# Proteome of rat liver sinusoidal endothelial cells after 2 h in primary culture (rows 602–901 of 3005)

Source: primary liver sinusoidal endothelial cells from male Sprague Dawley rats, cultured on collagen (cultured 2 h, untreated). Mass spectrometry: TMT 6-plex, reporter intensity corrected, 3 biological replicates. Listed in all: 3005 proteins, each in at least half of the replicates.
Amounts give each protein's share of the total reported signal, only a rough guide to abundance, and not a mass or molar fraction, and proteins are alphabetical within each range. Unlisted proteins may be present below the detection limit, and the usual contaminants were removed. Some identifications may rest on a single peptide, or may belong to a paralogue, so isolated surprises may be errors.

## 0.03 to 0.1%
  Alanine--tRNA ligase, cytoplasmic (Aars1)
  Very long-chain specific acyl-CoA dehydrogenase, mitochondrial (Acadvl)
  Lysosomal acid phosphatase (Acp2)
  Long-chain-fatty-acid--CoA ligase 5 (Acsl5)
  Alpha-centractin (Actr1a)
  N(4)-(Beta-N-acetylglucosaminyl)-L-asparaginase (Aga)
  Arf-GAP domain and FG repeat-containing protein 1 (Agfg1)
  Ankyrin repeat and FYVE domain-containing 1 (Ankfy1)
  Annexin A1 (Anxa1)
  ADP-ribosylation factor 6 (Arf6)
  ADP-ribosylation factor-like protein 8B (Arl8b)
  Arylsulfatase A (Arsa)
  Sodium/potassium-transporting ATPase subunit beta-3 (Atp1b3)
  ATP synthase peripheral stalk subunit b, mitochondrial (Atp5pb)
  ATP synthase peripheral stalk subunit F6, mitochondrial (Atp5pf)
  V-type proton ATPase subunit (Atp6v0d1)
  Beta-2-microglobulin (B2m)
  eIF5-mimic protein 2 (Bzw1)
  Macrophage-capping protein (Capg)
  Caprin-1 (Caprin1)
  Chromobox 1 (Cbx1)
  Chromobox 3 (Cbx3)
  ADP-ribosyl cyclase/cyclic ADP-ribose hydrolase 1 (Cd38)
  CD81 antigen (Cd81)
  Hsp90 co-chaperone Cdc37 (Cdc37)
  Cadherin 5 (Cdh5)
  Phosphatidate cytidylyltransferase 2 (Cds2)
  Clathrin interactor 1 (Clint1)
  Clathrin light chain B (Cltb)
  N-acylneuraminate cytidylyltransferase (Cmas)
  Cytidine/uridine monophosphate kinase 2 (Cmpk2)
  Canopy 2 homolog (Zebrafish) (Cnpy2)
  Cytochrome c oxidase subunit 5A, mitochondrial (Cox5a)
  Cytochrome c oxidase subunit 5B, mitochondrial (Cox5b)
  Complement component receptor 1-like protein (Cr1l)
  C-terminal-binding protein 1 (Ctbp1)
  Procathepsin L (Ctsl)
  Cytochrome P450 2C13, male-specific (Cyp2c13)
  Aspartate--tRNA ligase, cytoplasmic (Dars1)
  Acyl-CoA-binding protein (Dbi)
  N(G),N(G)-dimethylarginine dimethylaminohydrolase 1 (Ddah1)
  Protein DEK (Dek)
  DEAH (Asp-Glu-Ala-His) box polypeptide 15 (Predicted), isoform CRA_b (Dhx15)
  Dihydrolipoyllysine-residue acetyltransferase component of pyruvate dehydrogenase complex, mitochondrial (Dlat)
  Cytoplasmic dynein 1 intermediate chain 2 (Dync1i2)
  Dynein light chain 1, cytoplasmic (Dynll1)
  Delta(3,5)-Delta(2,4)-dienoyl-CoA isomerase, mitochondrial (Ech1)
  Early endosome antigen 1 (Eea1)
  EH-domain-containing 4 (Ehd4)
  Eukaryotic translation initiation factor 2 subunit 1 (Eif2s1)
  Eukaryotic translation initiation factor 2 subunit beta (Eif2s2)
  Eukaryotic translation initiation factor 2 subunit 3, Y-linked (Eif2s3y)
  Eukaryotic translation initiation factor 3 subunit E (Eif3e)
  Eukaryotic translation initiation factor 5 (Eif5)
  ELAV-like protein 1 (Elavl1)
  Elongin-B (Elob)
  Epidermal growth factor receptor pathway substrate 15-like 1 (Eps15l1)
  Enhancer of rudimentary homolog (Erh)
  ERO1-like protein alpha (Ero1a)
  S-formylglutathione hydrolase (Esd)
  Extended synaptotagmin 2 (Esyt2)
  Family with sequence similarity 120A (Fam120a)
  IgG receptor FcRn large subunit p51 (Fcgrt)
  F-BAR domain only protein 2 (Fcho2)
  Ferritin heavy chain (Fth1)
  N-acetylgalactosamine kinase (Galk2)
  N-acetylgalactosamine-6-sulfatase (Galns)
  GM2 ganglioside activator (Gm2a)
  Guanine nucleotide-binding protein subunit alpha-13 (Gna13)
  Aspartate aminotransferase, cytoplasmic (Got1)
  Glutathione S-transferase Mu 1 (Gstm1)
  Glutathione S-transferase theta-1 (Gstt1)
  Glutathione S-transferase theta-2 (Gstt2)
  Dead end homolog 1 (Zebrafish) (Hars)
  Hebp1 protein (Hebp1)
  Beta-hexosaminidase subunit alpha (Hexa)
  Adenosine 5'-monophosphoramidase HINT1 (Hint1)
  High mobility group protein B2 (Hmgb2)
  Heme oxygenase 1 (Hmox1)
  Heterogeneous nuclear ribonucleoprotein R (Hnrnpr)
  Hippocalcin-like protein 1 (Hpcal1/Hpca)
  Heat shock protein family A (Hsp70) member 12B (Hspa12b)
  Intercellular adhesion molecule 1 (Icam1)
  Inositol monophosphatase 1 (Impa1)
  Integrin subunit alpha V (Itgav)
  Intersectin-1 (Itsn1)
  Isovaleryl-CoA dehydrogenase, mitochondrial (Ivd)
  Lysine--tRNA ligase (Kars1)
  Kinectin 1 (Ktn1)
  Delta(14)-sterol reductase LBR (Lbr)
  Galectin-3-binding protein (Lgals3bp)
  LIM and cysteine-rich domains 1 (Lmcd1)
  High mobility group nucleosomal binding domain 2 (LOC100360316)
  Lon protease homolog, mitochondrial (Lonp1)
  Alpha-2-macroglobulin receptor-associated protein (Lrpap1)
  Cation-dependent mannose-6-phosphate receptor (M6pr)
  Matrin-3 (Matr3)
  Cell surface glycoprotein MUC18 (Mcam)
  Malic enzyme (Me2)
  Methyl-CpG-binding protein 2 (Mecp2)
  Myotrophin (Mtpn)
  Myosin light chain kinase (Mylk)
  Nucleosome assembly protein 1-like 1 (Nap1l1)
  Asparaginyl-tRNA synthetase (Nars)
  NADH-ubiquinone oxidoreductase 75 kDa subunit, mitochondrial (Ndufs1)
  Adaptin ear-binding coat-associated protein 2 (Necap2)
  Na(+)/H(+) exchange regulatory cofactor NHE-RF1 (Nherf1)
  Omega-amidase NIT2 (Nit2)
  Aminopeptidase (Npepps)
  GTPase NRas (Nras)
  Nuclear migration protein nudC (Nudc)
  Osteoclast-stimulating factor 1 (Ostf1)
  Programmed cell death 6-interacting protein (Pdcd6ip)
  Pyruvate dehydrogenase E1 component subunit alpha, somatic form, mitochondrial (Pdha1)
  Platelet endothelial cell adhesion molecule (Pecam1)
  Phospholipid phosphatase 3 (Plpp3)
  Podocalyxin (Podxl)
  Protein phosphatase 1 regulatory subunit 12A (Ppp1r12a)
  cAMP-dependent protein kinase type II-alpha regulatory subunit (Prkar2a)
  26S proteasome regulatory subunit 4 (Psmc1)
  26S proteasome regulatory subunit 6A (Psmc3)
  26S proteasome regulatory subunit 6B (Psmc4)
  26S proteasome regulatory subunit 8 (Psmc5)
  26S proteasome non-ATPase regulatory subunit 13 (Psmd13)
  Proteasome (Prosome, macropain) 26S subunit, non-ATPase, 6 (Psmd6)
  Prostaglandin G/H synthase 1 (Ptgs1)
  Parathymosin (Ptms)
  Serine/threonine-protein phosphatase 2A activator (Ptpa)
  Transcriptional regulator protein Pur-beta (Purb)
  Ras-related protein Rab-13 (Rab13)
  Ras-related protein Rab-18 (Rab18)
  UV excision repair protein RAD23 homolog B (Rad23b)
  Ras-related protein Ral-B (Ralb)
  RALY heterogeneous nuclear ribonucleoprotein (Raly)
  RAN-binding protein 1 (Ranbp1)
  Arginine--tRNA ligase, cytoplasmic (Rars1)
  RNA-binding protein 8A (Rbm8a)
  Large ribosomal subunit protein uL16 (Rpl10)
  Large ribosomal subunit protein uL1 (Rpl10a)
  Large ribosomal subunit protein uL11 (Rpl12)
  Large ribosomal subunit protein uL13 (Rpl13a)
  Large ribosomal subunit protein uL22 (Rpl17)
  Large ribosomal subunit protein eL20 (Rpl18a)
  Large ribosomal subunit protein eL27 (Rpl27)
  Large ribosomal subunit protein eL31 (Rpl31)
  Large ribosomal subunit protein eL34 (Rpl34)
  Large ribosomal subunit protein P1 (Rplp1)
  Small ribosomal subunit protein uS8 (Rps15a)
  Small ribosomal subunit protein uS9 (Rps16)
  Small ribosomal subunit protein eS17 (Rps17)
  Ras-related protein R-Ras (Rras)
  RNA-splicing ligase RtcB homolog (Rtcb)
  Reticulon-4 (Rtn4)
  SUMO-activating enzyme subunit 1 (Sae1)
  Scaffold attachment factor B1 (Safb)
  SAP domain-containing ribonucleoprotein (Sarnp)
  Protein transport protein Sec61 subunit alpha isoform 1 (Sec61a1)
  Serine (or cysteine) peptidase inhibitor, clade B, member 6b (Serpinb6b)
  Splicing factor 3b, subunit 1 (Sf3b1)
  Splicing factor 3b, subunit 3 (Sf3b3)
  SH3 domain-binding glutamic acid-rich-like protein (Sh3bgrl)
  SH3 and multiple ankyrin repeat domains protein 3 (Shank3)
  Mitochondrial adenyl nucleotide antiporter SLC25A24 (Slc25a24)
  Amino acid transporter heavy chain SLC3A2 (Slc3a2)
  U5 small nuclear ribonucleoprotein 200 kDa helicase (Snrnp200)
  Small nuclear ribonucleoprotein U1 subunit 70 (Snrnp70)
  Sorting nexin 12 (Snx12)
  Serine and arginine-rich-splicing factor 4 (Srsf4)
  RCG61762, isoform CRA_d (Srsf7)
  Stabilin 1 (Stab1)
  Serine/threonine-protein kinase Chk1 (Stt3a)
  Succinate--CoA ligase (Sucla2)
  Succinate--CoA ligase [ADP/GDP-forming] subunit alpha, mitochondrial (Suclg1)
  RCG52996, isoform CRA_a (Tfg)
  Thyroid hormone receptor-associated protein 3 (Thrap3)
  Talin 2 (Tln2)
  Transmembrane emp24 domain-containing protein 2 (Tmed2)
  Thymosin beta-4 (Tmsb4x)
  DNA topoisomerase 1 (Top1)
  Tumor protein D52 (Tpd52)
  Tripeptidyl-peptidase 1 (Tpp1)
  Transformer-2 protein homolog beta (Tra2b)
  Tubulin beta-2A chain (Tubb2a/Tubb2b)
  Tubulin beta chain (Tubb6)
  Elongation factor Tu, mitochondrial (Tufm)
  Twinfilin-1 (Twf1)
  Thioredoxin domain-containing protein 12 (Txndc12)
  Thioredoxin domain-containing protein 5 (Txndc5)
  Similar to U2 (RNU2) small nuclear RNA auxiliary factor 2 isoform b (U2af2)
  Ubiquitin-like modifier-activating enzyme 2 (Uba2)
  UDP-glucose pyrophosphorylase 2 (Ugp2)
  UDP-glucuronosyltransferase 1A1 (Ugt1a1)
  Cytochrome b-c1 complex subunit 1, mitochondrial (Uqcrc1)
  Ubiquitinyl hydrolase 1 (Usp5)
  Vasodilator-stimulated phosphoprotein (Vasp)
  Non-selective voltage-gated ion channel VDAC3 (Vdac3)

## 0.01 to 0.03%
  3-ketoacyl-CoA thiolase A, peroxisomal (Acaa1a/Acaa1b)
  Apolipoprotein E (Apoe)
  ADP-ribosylation factor 5 (Arf5)
  ATP synthase F(1) complex subunit delta, mitochondrial (Atp5f1d)
  V-type proton ATPase subunit B, brain isoform (Atp6v1b2)
  Barrier-to-autointegration factor (Banf1)
  D-beta-hydroxybutyrate dehydrogenase, mitochondrial (Bdh1)
  Betaine--homocysteine S-methyltransferase 1 (Bhmt)
  Calcyclin-binding protein (Cacybp)
  Calpain-1 catalytic subunit (Capn1)
  Caspase-3 (Casp3)
  Antigen-presenting glycoprotein CD1d (Cd1d)
  Cd68 molecule (Cd68)
  CCHC-type zinc finger nucleic acid binding protein (Cnbp)
  Copine 3 (Cpne3)
  Di-N-acetylchitobiase (Ctbs)
  Cytochrome b5 (Cyb5a)
  Dolichyl-diphosphooligosaccharide--protein glycosyltransferase subunit DAD1 (Dad1)
  Death-associated protein kinase 1 (Dapk1)
  DNA damage-binding protein 1 (Ddb1)
  DnaJ homolog subfamily A member 2 (Dnaja2)
  Aspartyl aminopeptidase (Dnpep)
  EF-hand domain-containing protein D2 (Efhd2)
  Elongation factor Tu GTP-binding domain-containing 2 (Eftud2)
  Eukaryotic translation initiation factor 3 subunit B (Eif3b)
  Eukaryotic translation initiation factor 3 subunit C (Eif3c)
  Eukaryotic translation initiation factor 4B (Eif4b)
  Mammalian ependymin-related protein 1 (Epdr1)
  Epsin-1 (Epn1)
  Endoplasmic reticulum metallopeptidase 1 (Ermp1)
  Formin homology 2 domain-containing 1 (Fhod1)
  Peptidyl-prolyl cis-trans isomerase FKBP1A (Fkbp1a)
  Peptidylprolyl isomerase (Fkbp2)
  G3BP stress granule assembly factor 1 (G3bp1)
  Glial fibrillary acidic protein (Gfap)
  G1 to S phase transition 1 (Gspt1)
  L-gulonolactone oxidase (Gulo)
  Histone H2A.Z (H2az1)
  Hexose-6-phosphate dehydrogenase (Glucose 1-dehydrogenase) (Predicted), isoform CRA_b (H6pd)
  Hepatocyte growth factor-regulated tyrosine kinase substrate (Hgs)
  3-hydroxyacyl-CoA dehydrogenase type-2 (Hsd17b10)
  Estradiol 17-beta-dehydrogenase 11 (Hsd17b11)
  Interferon-induced transmembrane protein 1 (Ifitm1)
  Interferon gamma-induced GTPase (Igtp)
  Lysophospholipid acyltransferase 5 (Lpcat3)
  LUC7-like 2 (S. cerevisiae) (Luc7l2)
  Acyl-protein thioesterase 2 (Lypla2)
  Protein mago nashi homolog (Magoh)
  Amine oxidase [flavin-containing] A (Maoa)
  Mitogen-activated protein kinase 3 (Mapk3)
  MARCKS-related protein (Marcksl1)
  Microsomal glutathione S-transferase 1 (Mgst1)
  Myeloid-derived growth factor (Mydgf)
  Myosin-10 (Myh10)
  Alpha-soluble NSF attachment protein (Napa)
  5'-nucleotidase (Nt5e)
  Nuclear transport factor 2 (Nutf2)
  Prolyl 4-hydroxylase subunit alpha-1 (P4ha1)
  Protein kinase C and casein kinase substrate in neurons 2 protein (Pacsin2)
  Pyruvate carboxylase, mitochondrial (Pc)
  Pyruvate dehydrogenase E1 component subunit beta, mitochondrial (Pdhb)
  Astrocytic phosphoprotein PEA-15 (Pea15)
  Pleckstrin (Plek)
  Serum paraoxonase/arylesterase 1 (Pon1)
  Peroxiredoxin-4 (Prdx4)
  Pre-mRNA processing factor 8, isoform CRA_a (Prpf8)
  Proteasome subunit beta type-2 (Psmb2)
  Proteasome subunit beta type-9 (Psmb9)
  Proteasome 26S subunit, ATPase 6 (Psmc6)
  26S proteasome non-ATPase regulatory subunit 11 (Psmd11)
  Ras-related protein Rab-35 (Rab35)
  Reticulocalbin-2 (Rcn2)
  Retinol dehydrogenase 7 (Rdh7/Rdh16)
  Rfk
  Large ribosomal subunit protein eL14 (Rpl14)
  Large ribosomal subunit protein eL15 (Rpl15)
  Large ribosomal subunit protein uL24 (Rpl26)
  Large ribosomal subunit protein eL28 (Rpl28)
  Small ribosomal subunit protein eS21 (Rps21)
  Small ribosomal subunit protein eS24 (Rps24)
  Protein transport protein Sec61 subunit beta (Sec61b)
  Splicing factor 3a, subunit 1 (Sf3a1)
  Splicing factor 3b, subunit 2 (Sf3b2)
  S-phase kinase-associated protein 1 (Skp1)
  SWI/SNF-related, matrix-associated, actin-dependent regulator of chromatin, subfamily c, member 2 (Smarcc2)
  Synaptosomal-associated protein 23 (Snap23)
  Small nuclear ribonucleoprotein polypeptide A (Snrpa)
  RCG60635, isoform CRA_b (Snrpd3)
  RCG61099, isoform CRA_b (Srsf3)
  Syntaxin-12 (Stx12)
  Activated RNA polymerase II transcriptional coactivator p15 (Sub1)
  TAP-binding protein (Tapbp)
  Tubulin-specific chaperone A (Tbca)
  Tight junction protein 2 (Tjp2)
  Transmembrane emp24 domain-containing protein 9 (Tmed9)
  Transportin 1 (Tnpo1)
  Tubulin alpha-1A chain (Tuba1a/Tuba3a)
  Thioredoxin-like protein 1 (Txnl1)
  Thioredoxin reductase 1, cytoplasmic (Txnrd1)
  SUMO-conjugating enzyme UBC9 (Ube2i)
  General vesicular transport factor p115 (Uso1)
  von Willebrand factor A domain-containing protein 5A (Vwa5a)
  WAS protein family, member 2 (Wasf2)
  Y-box-binding protein 1 (Ybx1)